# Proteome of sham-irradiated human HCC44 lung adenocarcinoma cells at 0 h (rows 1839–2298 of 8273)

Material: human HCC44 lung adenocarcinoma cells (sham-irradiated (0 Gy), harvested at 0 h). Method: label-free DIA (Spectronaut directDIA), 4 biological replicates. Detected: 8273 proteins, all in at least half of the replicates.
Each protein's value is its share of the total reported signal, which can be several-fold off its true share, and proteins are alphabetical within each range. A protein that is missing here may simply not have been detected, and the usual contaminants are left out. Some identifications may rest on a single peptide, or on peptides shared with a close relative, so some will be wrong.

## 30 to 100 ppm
A0A1W2PRB8 (Cofactor required for Sp1 transcriptional activation subunit 6)
ABCG2 (Broad substrate specificity ATP-binding cassette transporter ABCG2) [Q9UNQ0]
ABHD11 (sn-1-specific diacylglycerol lipase ABHD11) [Q8NFV4]
ABHD12 (Lysophosphatidylserine lipase ABHD12) [Q8N2K0]
ABHD16A (Phosphatidylserine lipase ABHD16A) [O95870]
ACAA1 (3-ketoacyl-CoA thiolase, peroxisomal) [P09110]
ACADSB (Short/branched chain specific acyl-CoA dehydrogenase, mitochondrial) [P45954]
ACBD5 (Acyl-CoA-binding domain-containing protein 5) [Q5T8D3]
ACIN1 (Apoptotic chromatin condensation inducer in the nucleus) [Q9UKV3]
ACTL6A (Actin-like protein 6A) [O96019]
ACTR1A (Alpha-centractin) [P61163]
ADGRE5 (Adhesion G protein-coupled receptor E5) [P48960]
ADRM1 (Proteasomal ubiquitin receptor ADRM1) [Q16186]
AGPAT2 (1-acyl-sn-glycerol-3-phosphate acyltransferase beta) [O15120]
AIMP2 (Aminoacyl tRNA synthase complex-interacting multifunctional protein 2) [Q13155]
AKR1A1 (Aldo-keto reductase family 1 member A1) [P14550]
AKR1C1 (Aldo-keto reductase family 1 member C1) [Q04828]
ALAS1 (5-aminolevulinate synthase, non-specific, mitochondrial) [P13196]
ALDH6A1 (Methylmalonate-semialdehyde/malonate-semialdehyde dehydrogenase [acylating], mitochondrial) [Q02252]
ALG1 (Chitobiosyldiphosphodolichol beta-mannosyltransferase) [Q9BT22]
ALG6 (Dolichyl pyrophosphate Man9GlcNAc2 alpha-1,3-glucosyltransferase) [Q9Y672]
ANTXR1 (Anthrax toxin receptor 1) [Q9H6X2]
ANXA3 (Annexin A3) [P12429]
AP1S1 (AP-1 complex subunit sigma-1A) [P61966]
AP3D1 (AP-3 complex subunit delta-1) [O14617]
APOOL (MICOS complex subunit MIC27) [Q6UXV4]
APP (Amyloid-beta precursor protein) [P05067]
ARGLU1 (Arginine and glutamate-rich protein 1) [Q9NWB6]
ARHGAP1 (Rho GTPase-activating protein 1) [Q07960]
ARHGEF1 (Rho guanine nucleotide exchange factor 1) [Q92888]
ARHGEF2 (Rho guanine nucleotide exchange factor 2) [Q92974]
ARMC1 (Armadillo repeat-containing protein 1) [Q9NVT9]
ARMC10 (Armadillo repeat-containing protein 10) [Q8N2F6]
ASCC2 (Activating signal cointegrator 1 complex subunit 2) [Q9H1I8]
ASCC3 (Activating signal cointegrator 1 complex subunit 3) [Q8N3C0]
ATAD3B (ATPase family AAA domain-containing protein 3B) [Q5T9A4]
ATP1A3 (Sodium/potassium-transporting ATPase subunit alpha-3) [P13637]
ATP6V1C1 (V-type proton ATPase subunit C 1) [P21283]
ATP6V1E1 (V-type proton ATPase subunit E 1) [P36543]
ATPAF1 (ATP synthase mitochondrial F1 complex assembly factor 1) [Q5TC12]
B3GLCT (Beta-1,3-glucosyltransferase) [Q6Y288]
BAX (Apoptosis regulator BAX) [Q07812]
BCAP29 (B-cell receptor-associated protein 29) [Q9UHQ4]
BCKDHA (2-oxoisovalerate dehydrogenase subunit alpha, mitochondrial) [P12694]
BCLAF1 (Bcl-2-associated transcription factor 1) [Q9NYF8]
BCS1L (Mitochondrial chaperone BCS1) [Q9Y276]
BET1 (BET1 homolog) [O15155]
BOLA2 (BolA-like protein 2) [Q9H3K6]
BRD4 (Bromodomain-containing protein 4) [O60885]
BUD23 (18S rRNA (guanine-N(7))-methyltransferase) [O43709]
BYSL (Bystin) [Q13895]
C11orf98 (Uncharacterized protein C11orf98) [E9PRG8]
C3 (Complement C3) [P01024]
CALM1/CALM2/CALM3 (Calmodulin-1) [P0DP23]
CCAR2 (Cell cycle and apoptosis regulator protein 2) [Q8N163]
CCNK (Cyclin-K) [O75909]
CD58 (Lymphocyte function-associated antigen 3) [P19256]
CDC27 (Cell division cycle protein 27 homolog) [P30260]
CDC42EP1 (Cdc42 effector protein 1) [Q00587]
CDK9 (Cyclin-dependent kinase 9) [P50750]
CDKAL1 (Threonylcarbamoyladenosine tRNA methylthiotransferase) [Q5VV42]
CDKN2A (Tumor suppressor ARF) [Q8N726]
CFAP99 (Cilia- and flagella-associated protein 99) [D6REC4]
CGGBP1 (CGG triplet repeat-binding protein 1) [Q9UFW8]
CHAF1B (Chromatin assembly factor 1 subunit B) [Q13112]
CHCHD6 (MICOS complex subunit MIC25) [Q9BRQ6]
CHD1L (Chromodomain-helicase-DNA-binding protein 1-like) [Q86WJ1]
CHORDC1 (Cysteine and histidine-rich domain-containing protein 1) [Q9UHD1]
CHPF2 (Chondroitin sulfate glucuronyltransferase) [Q9P2E5]
CIAPIN1 (Anamorsin) [Q6FI81]
CKLF (Chemokine-like factor) [Q9UBR5]
CLMP (CXADR-like membrane protein) [Q9H6B4]
CLUH (Clustered mitochondria protein homolog) [A0A494C0R8]
CNOT2 (CCR4-NOT transcription complex subunit 2) [Q9NZN8]
COL4A2 (Collagen alpha-2(IV) chain) [P08572]
COL6A2 (Collagen alpha-2(VI) chain) [P12110]
COPS3 (COP9 signalosome complex subunit 3) [Q9UNS2]
COX19 (Cytochrome c oxidase assembly protein COX19) [Q49B96]
COX20 (Cytochrome c oxidase assembly protein COX20, mitochondrial) [Q5RI15]
COX7A2L (Cytochrome c oxidase subunit 7A2-like, mitochondrial) [O14548]
COX7B (Cytochrome c oxidase subunit 7B, mitochondrial) [P24311]
CPSF3 (Cleavage and polyadenylation specificity factor subunit 3) [Q9UKF6]
CREB1 (Cyclic AMP-responsive element-binding protein 1) [P16220]
CSTB (Cystatin-B) [P04080]
CTBP2 (C-terminal-binding protein 2) [P56545]
CTNNAL1 (Alpha-catulin) [Q9UBT7]
CTPS1 (CTP synthase 1) [P17812]
CTSL (Procathepsin L) [P07711]
CWC15 (Spliceosome-associated protein CWC15 homolog) [Q9P013]
CYB561D2 (Transmembrane reductase CYB561D2) [O14569]
CYP1B1 (Cytochrome P450 1B1) [Q16678]
DAG1 (Dystroglycan 1) [Q14118]
DAGLB (Diacylglycerol lipase-beta) [Q8NCG7]
DBN1 (Drebrin) [Q16643]
DBT (Lipoamide acyltransferase component of branched-chain alpha-keto acid dehydrogenase complex, mitochondrial) [P11182]
DCAKD (Dephospho-CoA kinase domain-containing protein) [Q8WVC6]
DCUN1D4 (DCN1-like protein 4) [Q92564]
DDX18 (ATP-dependent RNA helicase DDX18) [Q9NVP1]
DDX49 (Probable ATP-dependent RNA helicase DDX49) [Q9Y6V7]
DECR2 (Peroxisomal 2,4-dienoyl-CoA reductase [(3E)-enoyl-CoA-producing]) [Q9NUI1]
DERL1 (Derlin-1) [Q9BUN8]
DHRS1 (Dehydrogenase/reductase SDR family member 1) [Q96LJ7]
DIAPH1 (Protein diaphanous homolog 1) [O60610]
DNAJB12 (DnaJ homolog subfamily B member 12) [Q9NXW2]
DNAJC9 (DnaJ homolog subfamily C member 9) [Q8WXX5]
DNASE2 (Deoxyribonuclease-2-alpha) [O00115]
DNM1L (Dynamin-1-like protein) [O00429]
DPY30 (Protein dpy-30 homolog) [Q9C005]
DSP (Desmoplakin) [P15924]
DYNLL1 (Dynein light chain 1, cytoplasmic) [P63167]
EARS2 (Nondiscriminating glutamyl-tRNA synthetase EARS2, mitochondrial) [Q5JPH6]
EDC4 (Enhancer of mRNA-decapping protein 4) [Q6P2E9]
EEF1E1 (Eukaryotic translation elongation factor 1 epsilon-1) [O43324]
EI24 (Etoposide-induced protein 2.4 homolog) [O14681]
EIF3K (Eukaryotic translation initiation factor 3 subunit K) [Q9UBQ5]
EMC10 (ER membrane protein complex subunit 10) [Q5UCC4]
ENY2 (Transcription and mRNA export factor ENY2) [Q9NPA8]
EP300 (Histone acetyltransferase p300) [Q09472]
ERGIC3 (Endoplasmic reticulum-Golgi intermediate compartment protein 3) [Q9Y282]
EXOC7 (Exocyst complex component 7) [Q9UPT5]
EXOSC2 (Exosome complex component RRP4) [Q13868]
F3 (Tissue factor) [P13726]
FAM20B (Glycosaminoglycan xylosylkinase) [O75063]
FASTKD3 (FAST kinase domain-containing protein 3, mitochondrial) [Q14CZ7]
FDXR (NADPH:adrenodoxin oxidoreductase, mitochondrial) [P22570]
FGF2 (Fibroblast growth factor 2) [P09038]
FLAD1 (FAD synthase) [Q8NFF5]
FLII (Protein flightless-1 homolog) [Q13045]
FLNC (Filamin-C) [Q14315]
FNDC3A (Fibronectin type-III domain-containing protein 3A) [Q9Y2H6]
FRG1 (Protein FRG1) [Q14331]
FUNDC2 (FUN14 domain-containing protein 2) [Q9BWH2]
GADD45GIP1 (Large ribosomal subunit protein mL64) [Q8TAE8]
GALNT1 (Polypeptide N-acetylgalactosaminyltransferase 1) [Q10472]
GALNT14 (Polypeptide N-acetylgalactosaminyltransferase 14) [Q96FL9]
GATAD2A (Transcriptional repressor p66-alpha) [Q86YP4]
GEMIN5 (Gem-associated protein 5) [Q8TEQ6]
GET3 (ATPase GET3) [O43681]
GFM2 (Ribosome-releasing factor 2, mitochondrial) [Q969S9]
GGH (Gamma-glutamyl hydrolase) [Q92820]
GIGYF2 (GRB10-interacting GYF protein 2) [Q6Y7W6]
GK (Glycerol kinase) [P32189]
GLB1 (Beta-galactosidase) [P16278]
GLIPR1 (Glioma pathogenesis-related protein 1) [P48060]
GLMP (Glycosylated lysosomal membrane protein) [Q8WWB7]
GNB4 (Guanine nucleotide-binding protein subunit beta-4) [Q9HAV0]
GNL3 (Guanine nucleotide-binding protein-like 3) [Q9BVP2]
GOLGA2 (Golgin A2) [A0A8I5KZ68]
GOLGA5 (Golgin subfamily A member 5) [Q8TBA6]
GOLGB1 (Golgin subfamily B member 1) [Q14789]
GOLIM4 (Golgi integral membrane protein 4) [O00461]
GPC1 (Glypican-1) [P35052]
GPKOW (G-patch domain and KOW motifs-containing protein) [Q92917]
GPS1 (COP9 signalosome complex subunit 1) [Q13098]
GRB2 (Growth factor receptor-bound protein 2) [P62993]
GRHPR (Glyoxylate reductase/hydroxypyruvate reductase) [Q9UBQ7]
GRWD1 (Glutamate-rich WD repeat-containing protein 1) [Q9BQ67]
GSN (Gelsolin) [P06396]
GTF3C4 (General transcription factor 3C polypeptide 4) [Q9UKN8]
GTF3C5 (General transcription factor 3C polypeptide 5) [Q9Y5Q8]
H2AC21 (Histone H2A type 2-B) [Q8IUE6]
H2AZ1/H2AZ2 (Histone H2A.Z) [P0C0S5]
HAX1 (HCLS1-associated protein X-1) [O00165]
HEBP1 (Heme-binding protein 1) [Q9NRV9]
HGS (Hepatocyte growth factor-regulated tyrosine kinase substrate) [O14964]
HIBCH (3-hydroxyisobutyryl-CoA hydrolase, mitochondrial) [Q6NVY1]
HNRNPA1L3 (Heterogeneous nuclear ribonucleoprotein A1-like 3) [A0A2R8Y4L2]
HNRNPA3 (Heterogeneous nuclear ribonucleoprotein A3) [P51991]
HNRNPH2 (Heterogeneous nuclear ribonucleoprotein H2) [P55795]
HNRNPH3 (Heterogeneous nuclear ribonucleoprotein H3) [P31942]
HNRNPLL (Heterogeneous nuclear ribonucleoprotein L-like) [Q8WVV9]
HP1BP3 (Heterochromatin protein 1-binding protein 3) [Q5SSJ5]
HSPA4 (Heat shock 70 kDa protein 4) [P34932]
HTRA1 (Serine protease HTRA1) [Q92743]
IDH1 (Isocitrate dehydrogenase [NADP] cytoplasmic) [O75874]
IFI35 (Interferon-induced 35 kDa protein) [P80217]
IGFBP4 (Insulin-like growth factor-binding protein 4) [P22692]
ISG15 (Ubiquitin-like protein ISG15) [P05161]
JUNB (Transcription factor JunB) [P17275]
KDM5C (Lysine-specific demethylase 5C) [P41229]
KIAA2013 (Uncharacterized protein KIAA2013) [Q8IYS2]
KIF5C (Kinesin heavy chain isoform 5C) [O60282]
KPNA4 (Importin subunit alpha-3) [O00629]
LACTB2 (Endoribonuclease LACTB2) [Q53H82]
LAMTOR4 (Ragulator complex protein LAMTOR4) [Q0VGL1]
LARP4B (La-related protein 4B) [Q92615]
LDAH (Lipid droplet-associated hydrolase) [Q9H6V9]
LIG3 (DNA ligase 3) [P49916]
LIPA (Lysosomal acid lipase/cholesteryl ester hydrolase) [P38571]
LITAF (Lipopolysaccharide-induced tumor necrosis factor-alpha factor) [Q99732]
LMAN2L (VIP36-like protein) [Q9H0V9]
LNPK (Endoplasmic reticulum junction formation protein lunapark) [Q9C0E8]
LRRC8A (Volume-regulated anion channel subunit LRRC8A) [Q8IWT6]
LRRC8C (Volume-regulated anion channel subunit LRRC8C) [Q8TDW0]
LRWD1 (Leucine-rich repeat and WD repeat-containing protein 1) [Q9UFC0]
LSM7 (U6 snRNA-associated Sm-like protein LSm7) [Q9UK45]
LSS (Lanosterol synthase) [P48449]
LUC7L3 (Luc7-like protein 3) [O95232]
LUZP1 (Leucine zipper protein 1) [Q86V48]
MAD2L1 (Mitotic spindle assembly checkpoint protein MAD2A) [Q13257]
MAP2K1 (Dual specificity mitogen-activated protein kinase kinase 1) [Q02750]
MARCKSL1 (MARCKS-related protein) [P49006]
MCM4 (DNA replication licensing factor MCM4) [P33991]
MED15 (Mediator of RNA polymerase II transcription subunit 15) [Q96RN5]
MELTF (Melanotransferrin) [P08582]
METAP2 (Methionine aminopeptidase 2) [P50579]
METTL14 (N(6)-adenosine-methyltransferase non-catalytic subunit METTL14) [Q9HCE5]
MFSD1 (Lysosomal dipeptide transporter MFSD1) [Q9H3U5]
MGME1 (Mitochondrial genome maintenance exonuclease 1) [Q9BQP7]
MGST3 (Glutathione S-transferase 3, mitochondrial) [O14880]
MICAL2 ([F-actin]-monooxygenase MICAL2) [O94851]
MIF (Macrophage migration inhibitory factor) [P14174]
MIPEP (Mitochondrial intermediate peptidase) [Q99797]
MKI67 (Proliferation marker protein Ki-67) [P46013]
MMAB (Corrinoid adenosyltransferase MMAB) [Q96EY8]
MMUT (Methylmalonyl-CoA mutase, mitochondrial) [P22033]
MON1B (Vacuolar fusion protein MON1 homolog B) [Q7L1V2]
MPC2 (Mitochondrial pyruvate carrier 2) [O95563]
MPI (Mannose-6-phosphate isomerase) [P34949]
MRM3 (rRNA methyltransferase 3, mitochondrial) [Q9HC36]
MRPL34 (Large ribosomal subunit protein bL34m) [Q9BQ48]
MRPS25 (Small ribosomal subunit protein mS25) [P82663]
MRPS6 (Small ribosomal subunit protein bS6m) [P82932]
MRTO4 (mRNA turnover protein 4 homolog) [Q9UKD2]
MT-ND4 (NADH-ubiquinone oxidoreductase chain 4) [P03905]
MT-ND5 (NADH-ubiquinone oxidoreductase chain 5) [P03915]
MTA1 (Metastasis-associated protein MTA1) [Q13330]
MTG1 (Mitochondrial ribosome-associated GTPase 1) [Q9BT17]
MTG2 (Mitochondrial ribosome-associated GTPase 2) [Q9H4K7]
MTPAP (Poly(A) RNA polymerase, mitochondrial) [Q9NVV4]
MTSS2 (Protein MTSS 2) [Q765P7]
NAA25 (N-alpha-acetyltransferase 25, NatB auxiliary subunit) [Q14CX7]
NAA50 (N-alpha-acetyltransferase 50) [Q9GZZ1]
NAXE (NAD(P)H-hydrate epimerase) [Q8NCW5]
NBAS (NBAS subunit of NRZ tethering complex) [A2RRP1]
NBN (Nibrin) [O60934]
NCAPH (Condensin complex subunit 2) [Q15003]
NCBP2 (Nuclear cap-binding protein subunit 2) [P52298]
NCOR2 (Nuclear receptor corepressor 2) [C9J0Q5]
NDUFA11 (NADH dehydrogenase [ubiquinone] 1 alpha subcomplex subunit 11) [Q86Y39]
NEK6 (Serine/threonine-protein kinase Nek6) [Q9HC98]
NEU1 (Sialidase-1) [Q99519]
NFIA (Nuclear factor 1 A-type) [Q12857]
NHERF2 (Na(+)/H(+) exchange regulatory cofactor NHE-RF2) [Q15599]
NIBAN2 (Protein Niban 2) [Q96TA1]
NMES1 (Normal mucosa of esophagus-specific gene 1 protein) [Q9C002]
NOLC1 (Nucleolar and coiled-body phosphoprotein 1) [Q14978]
NOM1 (Nucleolar MIF4G domain-containing protein 1) [Q5C9Z4]
NOP2 (28S rRNA (cytosine(4447)-C(5))-methyltransferase) [P46087]
NOP56 (Nucleolar protein 56) [O00567]
NOP9 (Nucleolar protein 9) [Q86U38]
NOSIP (Nitric oxide synthase-interacting protein) [Q9Y314]
NPLOC4 (Nuclear protein localization protein 4 homolog) [Q8TAT6]
NSFL1C (NSFL1 cofactor p47) [Q9UNZ2]
NSUN5 (28S rRNA (cytosine-C(5))-methyltransferase) [Q96P11]
NTPCR (Cancer-related nucleoside-triphosphatase) [Q9BSD7]
NUDT19 (Acyl-coenzyme A diphosphatase NUDT19) [A8MXV4]
NUMB (Protein numb homolog) [P49757]
NUMBL (Numb-like protein) [Q9Y6R0]
NUP107 (Nuclear pore complex protein Nup107) [P57740]
NUP160 (Nuclear pore complex protein Nup160) [Q12769]
NUP188 (Nucleoporin NUP188) [Q5SRE5]
NUP37 (Nucleoporin Nup37) [Q8NFH4]
NUP50 (Nuclear pore complex protein Nup50) [Q9UKX7]
NUP54 (Nucleoporin p54) [Q7Z3B4]
OPLAH (5-oxoprolinase) [O14841]
ORC4 (Origin recognition complex subunit 4) [O43929]
ORC5 (Origin recognition complex subunit 5) [O43913]
ORC6 (Origin recognition complex subunit 6) [Q9Y5N6]
OSBPL8 (Oxysterol-binding protein-related protein 8) [Q9BZF1]
OXA1L (Mitochondrial inner membrane protein OXA1L) [Q15070]
P3H2 (Prolyl 3-hydroxylase 2) [Q8IVL5]
PACSIN3 (Protein kinase C and casein kinase substrate in neurons protein 3) [Q9UKS6]
PAFAH1B2 (Platelet-activating factor acetylhydrolase IB subunit alpha2) [P68402]
PAK1IP1 (p21-activated protein kinase-interacting protein 1) [Q9NWT1]
PARVB (Beta-parvin) [Q9HBI1]
PCK2 (Phosphoenolpyruvate carboxykinase [GTP], mitochondrial) [Q16822]
PCNX4 (Pecanex-like protein 4) [Q63HM2]
PEF1 (Peflin) [Q9UBV8]
PEX14 (Peroxisomal membrane protein PEX14) [O75381]
PEX16 (Peroxisomal membrane protein PEX16) [Q9Y5Y5]
PFAS (Phosphoribosylformylglycinamidine synthase) [O15067]
PFKM (ATP-dependent 6-phosphofructokinase, muscle type) [P08237]
PGAM1 (Phosphoglycerate mutase 1) [P18669]
PHLDA1 (Pleckstrin homology-like domain family A member 1) [Q8WV24]
PHYKPL (5-phosphohydroxy-L-lysine phospho-lyase) [Q8IUZ5]
PIGS (GPI-anchor transamidase component PIGS) [Q96S52]
PIP4K2A (Phosphatidylinositol 5-phosphate 4-kinase type-2 alpha) [P48426]
PLCB3 (1-phosphatidylinositol 4,5-bisphosphate phosphodiesterase beta-3) [Q01970]
PLEK2 (Pleckstrin-2) [Q9NYT0]
PLXNB2 (Plexin-B2) [O15031]
PNN (Pinin) [Q9H307]
PNO1 (RNA-binding protein PNO1) [Q9NRX1]
POLR1C (DNA-directed RNA polymerases I and III subunit RPAC1) [O15160]
POLRMT (DNA-directed RNA polymerase, mitochondrial) [O00411]
POMK (Protein O-mannose kinase) [Q9H5K3]
POP1 (Ribonucleases P/MRP protein subunit POP1) [Q99575]
PPA2 (Inorganic pyrophosphatase 2, mitochondrial) [Q9H2U2]
PPFIBP1 (Liprin-beta-1) [Q86W92]
PPM1G (Protein phosphatase 1G) [O15355]
PPP1CC (Serine/threonine-protein phosphatase PP1-gamma catalytic subunit) [P36873]
PPP1R10 (Serine/threonine-protein phosphatase 1 regulatory subunit 10) [Q96QC0]
PPWD1 (Peptidylprolyl isomerase domain and WD repeat-containing protein 1) [Q96BP3]
PRNP (Major prion protein) [P04156]
PRRC2B (Protein PRRC2B) [Q5JSZ5]
PSAT1 (Phosphoserine aminotransferase) [Q9Y617]
PSMA2 (Proteasome subunit alpha type-2) [P25787]
PSMB3 (Proteasome subunit beta type-3) [P49720]
PSMD14 (26S proteasome non-ATPase regulatory subunit 14) [O00487]
PSMD4 (26S proteasome non-ATPase regulatory subunit 4) [P55036]
PSMD6 (26S proteasome non-ATPase regulatory subunit 6) [Q15008]
PSMG1 (Proteasome assembly chaperone 1) [O95456]
PTDSS1 (Phosphatidylserine synthase 1) [P48651]
PTMS (Parathymosin) [P20962]
PTP4A2 (Protein tyrosine phosphatase type IVA 2) [Q12974]
PTPN11 (Tyrosine-protein phosphatase non-receptor type 11) [Q06124]
PTPRE (Receptor-type tyrosine-protein phosphatase epsilon) [P23469]
PTPRF (Receptor-type tyrosine-protein phosphatase F) [P10586]
PXDN (Peroxidasin homolog) [Q92626]
PYGL (Glycogen phosphorylase, liver form) [P06737]
QRSL1 (Glutamyl-tRNA(Gln) amidotransferase subunit A, mitochondrial) [Q9H0R6]
RAB29 (Ras-related protein Rab-7L1) [O14966]
RAB32 (Ras-related protein Rab-32) [Q13637]
RAB34 (Ras-related protein Rab-34) [Q9BZG1]
RAB41 (Ras-related protein Rab-41) [Q5JT25]
RAB9A (Ras-related protein Rab-9A) [P51151]
RABAC1 (Prenylated Rab acceptor protein 1) [Q9UI14]
RAP1A (Ras-related protein Rap-1A) [P62834]
RBM27 (RNA-binding protein 27) [Q9P2N5]
RBX1 (E3 ubiquitin-protein ligase RBX1) [P62877]
RCOR3 (REST corepressor 3) [Q9P2K3]
RFC1 (Replication factor C subunit 1) [P35251]
RFC3 (Replication factor C subunit 3) [P40938]
RIOX1 (Ribosomal oxygenase 1) [Q9H6W3]
RNF20 (E3 ubiquitin-protein ligase BRE1A) [Q5VTR2]
RNMT (mRNA cap guanine-N(7) methyltransferase) [O43148]
RP2 (Protein XRP2) [O75695]
RPLP1 (Large ribosomal subunit protein P1) [P05386]
RRM2 (Ribonucleoside-diphosphate reductase subunit M2) [P31350]
RRP1 (Ribosomal RNA processing protein 1 homolog A) [P56182]
RRP9 (U3 small nucleolar RNA-interacting protein 2) [O43818]
S100A16 (Protein S100-A16) [Q96FQ6]
SAE1 (SUMO-activating enzyme subunit 1) [Q9UBE0]
SAFB (Scaffold attachment factor B1) [Q15424]
SART1 (U4/U6.U5 tri-snRNP-associated protein 1) [O43290]
SCAMP4 (Secretory carrier-associated membrane protein 4) [Q969E2]
SCD (Stearoyl-CoA desaturase) [O00767]
SDC1 (Syndecan-1) [P18827]
SDCBP (Syntenin-1) [O00560]
SEC16A (Protein transport protein Sec16A) [O15027]
SEC23B (Protein transport protein Sec23B) [Q15437]
SEC62 (Translocation protein SEC62) [Q99442]
SELENOM (Selenoprotein M) [Q8WWX9]
SF3A2 (Splicing factor 3A subunit 2) [Q15428]
SF3B4 (Splicing factor 3B subunit 4) [Q15427]
SF3B6 (Splicing factor 3B subunit 6) [Q9Y3B4]
SGPL1 (Sphingosine-1-phosphate lyase 1) [O95470]
SH3GL1 (Endophilin-A2) [Q99961]
SIL1 (Nucleotide exchange factor SIL1) [Q9H173]
SKIC3 (Superkiller complex protein 3) [Q6PGP7]
SKIC8 (Superkiller complex protein 8) [Q9GZS3]
SLC12A2 (Solute carrier family 12 member 2) [P55011]
SLC19A1 (Reduced folate transporter) [P41440]
SLC25A15 (Mitochondrial ornithine transporter 1) [Q9Y619]
SLC25A32 (Solute carrier family 25 member 32) [Q9H2D1]
SLC27A4 (Long-chain fatty acid transport protein 4) [Q6P1M0]
SLC39A10 (Zinc transporter ZIP10) [Q9ULF5]
SLC43A3 (Equilibrative nucleobase transporter 1) [Q8NBI5]
SLC4A4 (Electrogenic sodium bicarbonate cotransporter 1) [Q9Y6R1]
SLC6A6 (Sodium- and chloride-dependent taurine transporter) [P31641]
SMARCA5 (SWI/SNF-related matrix-associated actin-dependent regulator of chromatin subfamily A member 5) [O60264]
SMDT1 (Essential MCU regulator, mitochondrial) [Q9H4I9]
SMPD4 (Sphingomyelin phosphodiesterase 4) [A0A7P0T9J6]
SNAP29 (Synaptosomal-associated protein 29) [O95721]
SNRNP40 (U5 small nuclear ribonucleoprotein 40 kDa protein) [Q96DI7]
SNRPC (U1 small nuclear ribonucleoprotein C) [P09234]
SNW1 (SNW domain-containing protein 1) [Q13573]
SNX6 (Sorting nexin-6) [Q9UNH7]
SPATS2L (SPATS2-like protein) [Q9NUQ6]
SPCS1 (Signal peptidase complex subunit 1) [A0A5F9YFS9]
SPTBN2 (Spectrin beta chain, non-erythrocytic 2) [O15020]
SRBD1 (S1 RNA-binding domain-containing protein 1) [Q8N5C6]
SRM (Spermidine synthase) [P19623]
SRP54 (Signal recognition particle subunit SRP54) [P61011]
SRP68 (Signal recognition particle subunit SRP68) [Q9UHB9]
SRP72 (Signal recognition particle subunit SRP72) [O76094]
SRSF5 (Serine/arginine-rich splicing factor 5) [Q13243]
SRXN1 (Sulfiredoxin-1) [Q9BYN0]
STAM (Signal transducing adapter molecule 1) [Q92783]
STARD3NL (STARD3 N-terminal-like protein) [O95772]
STRN (Striatin) [O43815]
STX7 (Syntaxin-7) [O15400]
SUGP2 (SURP and G-patch domain-containing protein 2) [Q8IX01]
SYVN1 (E3 ubiquitin-protein ligase synoviolin) [Q86TM6]
TACO1 (Translational activator of cytochrome c oxidase 1) [Q9BSH4]
TBCB (Tubulin-folding cofactor B) [Q99426]
TCIRG1 (V-type proton ATPase 116 kDa subunit a 3) [Q13488]
TERF1 (Telomeric repeat-binding factor 1) [P54274]
TES (Testin) [Q9UGI8]
THEM6 (Protein THEM6) [Q8WUY1]
THOC1 (THO complex subunit 1) [Q96FV9]
THRAP3 (Thyroid hormone receptor-associated protein 3) [Q9Y2W1]
THY1 (Thy-1 membrane glycoprotein) [P04216]
TIMM21 (Mitochondrial import inner membrane translocase subunit Tim21) [Q9BVV7]
TIMM29 (Mitochondrial import inner membrane translocase subunit Tim29) [Q9BSF4]
TIMM8A (Mitochondrial import inner membrane translocase subunit Tim8 A) [O60220]
TJP1 (Tight junction protein 1) [Q07157]
TMED1 (Transmembrane emp24 domain-containing protein 1) [Q13445]
TMED4 (Transmembrane emp24 domain-containing protein 4) [Q7Z7H5]
TMEM161A (Transmembrane protein 161A) [Q9NX61]
TMEM164 (Transmembrane protein 164) [Q5U3C3]
TMEM41B (Transmembrane protein 41B) [Q5BJD5]
TMEM65 (Transmembrane protein 65) [Q6PI78]
TMSB4X (Thymosin beta-4) [P62328]
TMX2 (Thioredoxin-related transmembrane protein 2) [Q9Y320]
TNFAIP2 (Tumor necrosis factor alpha-induced protein 2) [Q03169]
TNKS1BP1 (182 kDa tankyrase-1-binding protein) [Q9C0C2]
TPBG (Trophoblast glycoprotein) [Q13641]
TRA2B (Transformer-2 protein homolog beta) [P62995]
TRABD (TraB domain-containing protein) [Q9H4I3]
TRIM4 (E3 ubiquitin-protein ligase TRIM4) [Q9C037]
TRIP11 (Thyroid receptor-interacting protein 11) [Q15643]
TRIQK (Triple QxxK/R motif-containing protein) [Q629K1]
TRNT1 (CCA tRNA nucleotidyltransferase 1, mitochondrial) [Q96Q11]
TSPAN3 (Tetraspanin-3) [O60637]
TST (Thiosulfate sulfurtransferase) [Q16762]
TTC1 (Tetratricopeptide repeat protein 1) [Q99614]
TUBGCP2 (Gamma-tubulin complex component 2) [Q9BSJ2]
TXLNA (Alpha-taxilin) [P40222]
TXNDC17 (Thioredoxin domain-containing protein 17) [Q9BRA2]
UBAC2 (Ubiquitin-associated domain-containing protein 2) [Q8NBM4]
UBAP2 (Ubiquitin-associated protein 2) [Q5T6F2]
UBE2E1 (Ubiquitin-conjugating enzyme E2 E1) [P51965]
UBE2G2 (Ubiquitin-conjugating enzyme E2 G2) [P60604]
UBXN1 (UBX domain-containing protein 1) [Q04323]
UCHL5 (Ubiquitin carboxyl-terminal hydrolase) [Q5LJA5]
UFC1 (Ubiquitin-fold modifier-conjugating enzyme 1) [Q9Y3C8]
UFSP2 (Ufm1-specific protease 2) [Q9NUQ7]
UGT8 (2-hydroxyacylsphingosine 1-beta-galactosyltransferase) [Q16880]
UHRF1 (E3 ubiquitin-protein ligase UHRF1) [Q96T88]
UHRF2 (E3 ubiquitin-protein ligase UHRF2) [Q96PU4]
UMPS (Uridine 5'-monophosphate synthase) [P11172]
USE1 (Vesicle transport protein USE1) [Q9NZ43]
USP7 (Ubiquitin carboxyl-terminal hydrolase 7) [Q93009]
UTP4 (U3 small nucleolar RNA-associated protein 4 homolog) [Q969X6]
VPS25 (Vacuolar protein-sorting-associated protein 25) [Q9BRG1]
VPS45 (Vacuolar protein sorting-associated protein 45) [Q9NRW7]
VTA1 (Vacuolar protein sorting-associated protein VTA1 homolog) [Q9NP79]
WASL (Actin nucleation-promoting factor WASL) [O00401]
WBP11 (WW domain-binding protein 11) [Q9Y2W2]
WDR43 (WD repeat-containing protein 43) [Q15061]
WDR5 (WD repeat-containing protein 5) [P61964]
WFIKKN2 (WAP, Kazal, immunoglobulin, Kunitz and NTR domain-containing protein 2) [Q8TEU8]
XPNPEP3 (Xaa-Pro aminopeptidase 3) [Q9NQH7]
XRCC1 (DNA repair protein XRCC1) [P18887]
YIPF5 (Protein YIPF5) [Q969M3]
ZC3H14 (Zinc finger CCCH domain-containing protein 14) [Q6PJT7]
ZNF326 (DBIRD complex subunit ZNF326) [Q5BKZ1]
ZNF622 (Cytoplasmic 60S subunit biogenesis factor ZNF622) [Q969S3]
ZNF669 (Zinc finger protein 669) [Q5VT37]